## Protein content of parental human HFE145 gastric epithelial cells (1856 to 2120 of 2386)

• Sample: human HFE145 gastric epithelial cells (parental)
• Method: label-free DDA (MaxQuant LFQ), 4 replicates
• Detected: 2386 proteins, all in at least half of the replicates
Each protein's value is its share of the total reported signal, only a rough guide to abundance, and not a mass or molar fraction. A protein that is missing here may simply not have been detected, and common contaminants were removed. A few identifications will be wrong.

Rank	Gene	Amount (ppm)	Seen in
1856	KANK2	35	4/4
1857	TMEM11	35	3/4
1858	PYGL	35	3/4
1859	PAK4	35	4/4
1860	NOP56	34	3/4
1861	SNRPB/SNRPN	34	4/4
1862	ACAA1	34	4/4
1863	PCYOX1L	34	4/4
1864	MRPL4	34	4/4
1865	GDI1	34	4/4
1866	CCNB1	34	3/4
1867	ADISSP	34	4/4
1868	PSAT1	34	3/4
1869	COX20	34	4/4
1870	WNK1	34	3/4
1871	MAP2K3	34	3/4
1872	RAB3GAP2	34	3/4
1873	NOSIP	34	4/4
1874	TPR	34	4/4
1875	PLAU	34	4/4
1876	FDXR	34	3/4
1877	ARFGEF1	34	3/4
1878	SLC35A4	33	3/4
1879	LARP4	33	4/4
1880	OCIAD2	33	4/4
1881	RETREG3	33	3/4
1882	AIDA	33	4/4
1883	PEF1	33	4/4
1884	TUBB3	33	3/4
1885	RAB3GAP1	33	3/4
1886	NTPCR	33	3/4
1887	BNIP1	33	4/4
1888	MACROD1	33	3/4
1889	CHCHD6	33	3/4
1890	LUC7L3	33	3/4
1891	TYMS	33	3/4
1892	UBE2S	33	3/4
1893	APRT	33	3/4
1894	HKDC1	33	4/4
1895	NUDT21	33	4/4
1896	MRPL14	33	3/4
1897	ECHDC1	33	3/4
1898	ETFDH	33	4/4
1899	PEX11B	33	4/4
1900	ELOVL1	33	4/4
1901	VPS45	33	4/4
1902	FECH	33	3/4
1903	TNIK	33	3/4
1904	CUL3	33	3/4
1905	LNPK	33	4/4
1906	CLPX	33	4/4
1907	DIP2B	32	4/4
1908	SAMD9	32	4/4
1909	CDK5RAP3	32	3/4
1910	DRAP1	32	4/4
1911	COPE	32	4/4
1912	NDUFC2/NDUFC2-KCTD14	32	4/4
1913	GOLT1B	32	4/4
1914	NUP54	32	3/4
1915	PRKCD	32	4/4
1916	VPS35L	32	3/4
1917	PBK	32	3/4
1918	PPIC	32	4/4
1919	FMR1	32	4/4
1920	KIF4A	32	4/4
1921	JAGN1	32	2/4
1922	ACO1	32	4/4
1923	SF3B3	32	4/4
1924	RPS6KA3	32	4/4
1925	GGCX	32	3/4
1926	CAB39	32	4/4
1927	MIX23	32	4/4
1928	KIF2A	32	4/4
1929	TBK1	32	3/4
1930	IFIT5	32	4/4
1931	GAPVD1	31	3/4
1932	RAVER1	31	3/4
1933	LSM14B	31	3/4
1934	LGALS3BP	31	3/4
1935	CHMP2A	31	3/4
1936	TM9SF2	31	4/4
1937	PSMB2	31	4/4
1938	TPBG	31	3/4
1939	NUMB	31	3/4
1940	EHBP1	31	4/4
1941	SUN2	31	4/4
1942	ATP6V1H	31	4/4
1943	GCLM	31	3/4
1944	DAZAP1	31	3/4
1945	SPR	31	3/4
1946	MRPL47	31	3/4
1947	FAM50A	31	4/4
1948	RHOT2	31	4/4
1949	MICAL2	31	4/4
1950	GJA1	31	3/4
1951	DHRS7B	31	3/4
1952	KCNMA1	31	4/4
1953	SLC27A2	31	3/4
1954	TREX1	31	3/4
1955	ZNF207	31	3/4
1956	STEAP1/STEAP1B	31	4/4
1957	KDM3B	31	3/4
1958	SLC44A2	31	4/4
1959	GUSB	31	4/4
1960	DDX17	31	3/4
1961	GDAP1	31	3/4
1962	GSTM3	30	3/4
1963	MRPL39	30	3/4
1964	VPS51	30	4/4
1965	GOLGA2	30	3/4
1966	HBS1L	30	4/4
1967	AFDN	30	4/4
1968	PSMF1	30	3/4
1969	QPCTL	30	3/4
1970	RHBDF2	30	3/4
1971	CDK5	30	4/4
1972	PYCR1	30	4/4
1973	SPAG9	30	4/4
1974	VPS11	30	4/4
1975	KIF14	30	4/4
1976	RFC3	30	4/4
1977	ARHGAP12	30	2/4
1978	PPID	29	3/4
1979	MT-ND1	29	4/4
1980	ABCC4	29	4/4
1981	ARHGEF2	29	4/4
1982	MBNL1	29	2/4
1983	ATXN2	29	4/4
1984	GOLPH3	29	3/4
1985	NOLC1	29	4/4
1986	SNAPIN	29	4/4
1987	SHMT1	29	3/4
1988	IMPA1	29	3/4
1989	ERC2	29	2/4
1990	TMED1	29	4/4
1991	SRGAP1/SRGAP2/SRGAP2B	29	4/4
1992	LPGAT1	29	4/4
1993	DCTN4	29	4/4
1994	HSPBP1	29	4/4
1995	ACOX1	29	4/4
1996	AAK1	29	4/4
1997	TBRG4	29	3/4
1998	CLCC1	29	3/4
1999	PMPCB	29	3/4
2000	ITPRID2	28	3/4
2001	PCDHGC3/PCDHGA9/PCDHGC5/…	28	3/4
2002	RAP2B	28	2/4
2003	PTGES2	28	4/4
2004	GTF2I	28	3/4
2005	TRIP12	28	4/4
2006	VPS16	28	4/4
2007	PGM1	28	3/4
2008	PEA15	28	3/4
2009	BCAM	28	3/4
2010	UBE2L6	28	4/4
2011	MAN2A1	28	4/4
2012	PITRM1	28	4/4
2013	RFC5	28	3/4
2014	SLC12A4	28	4/4
2015	NUP205	28	3/4
2016	SYVN1	28	3/4
2017	GIT2	28	3/4
2018	OAS3	28	3/4
2019	ATP6V0A2	28	4/4
2020	STK4	27	4/4
2021	RBM14	27	3/4
2022	NUP188	27	3/4
2023	CHST14	27	4/4
2024	DNAJC10	27	3/4
2025	CDC42EP4	27	4/4
2026	U2SURP	27	3/4
2027	CDC42EP1	27	3/4
2028	RABGAP1	27	3/4
2029	DIAPH3	27	3/4
2030	NUP62	27	3/4
2031	TNPO3	27	3/4
2032	BUD31	27	4/4
2033	ADSL	27	4/4
2034	PPM1G	27	4/4
2035	ATP5MJ	27	2/4
2036	TOMM7	27	4/4
2037	RPA3	27	4/4
2038	TIMMDC1	27	3/4
2039	SDC4	27	3/4
2040	YTHDC2	27	2/4
2041	NBAS	27	3/4
2042	CCDC50	27	3/4
2043	NEK7	26	3/4
2044	TNS1	26	2/4
2045	TCIRG1	26	3/4
2046	VANGL1	26	4/4
2047	LPCAT4	26	3/4
2048	VMA21	26	2/4
2049	PCYT1A/PCYT1B	26	3/4
2050	CLN6	26	3/4
2051	ITGA1	26	4/4
2052	VAC14	26	4/4
2053	HINT2	26	3/4
2054	SPNS1	26	3/4
2055	MAIP1	26	3/4
2056	NDUFV2	26	3/4
2057	EIF2B1	26	4/4
2058	FAM3C	26	4/4
2059	ADAM17	26	3/4
2060	PNPLA6	26	2/4
2061	PPP1R9B	26	4/4
2062	MYO19	25	2/4
2063	LTN1	25	3/4
2064	EPB41	25	2/4
2065	NFKB2	25	3/4
2066	UBA2	25	3/4
2067	PAFAH1B3	25	4/4
2068	SRSF9	25	3/4
2069	NAGK	25	3/4
2070	FKBP9	25	3/4
2071	TNFRSF10B	25	3/4
2072	ARAP1	25	4/4
2073	WASH3P/WASH2P/WASH6P/…	25	3/4
2074	CC2D1B	25	3/4
2075	XPO5	25	3/4
2076	UBLCP1	25	4/4
2077	FAM171A2	25	4/4
2078	PRRC1	25	3/4
2079	BCAT2	25	3/4
2080	MRPL46	25	3/4
2081	FAM114A1	25	4/4
2082	MGLL	25	3/4
2083	OXA1L	25	4/4
2084	GEMIN4	25	4/4
2085	TTC9C	25	4/4
2086	ECPAS	25	4/4
2087	LRBA	24	2/4
2088	SLC25A17	24	4/4
2089	RUFY1	24	3/4
2090	NOTCH2	24	3/4
2091	CDIPT	24	3/4
2092	CDKN2A	24	4/4
2093	NASP	24	3/4
2094	MRPL1	24	2/4
2095	AK4	24	3/4
2096	HTRA1	24	3/4
2097	GPC1	24	2/4
2098	NUP107	24	4/4
2099	FAM136A	24	3/4
2100	PPP1R14B/LIMK2	24	3/4
2101	GOLM2	24	2/4
2102	FAM234A	24	3/4
2103	EEF1A2	24	2/4
2104	SLC4A7	24	3/4
2105	SLC25A4	23	4/4
2106	IGSF8	23	4/4
2107	ARAF/RAF1	23	4/4
2108	SAMHD1	23	3/4
2109	VPS39	23	3/4
2110	ALDH1B1	23	3/4
2111	GBE1	23	2/4
2112	SF1	23	2/4
2113	COX15	23	3/4
2114	COA3	23	4/4
2115	CDC42SE2	22	2/4
2116	PIP4P1	22	3/4
2117	PHLDB2	22	3/4
2118	PPP6R3	22	2/4
2119	EIF2B4	22	3/4
2120	SNX4	22	3/4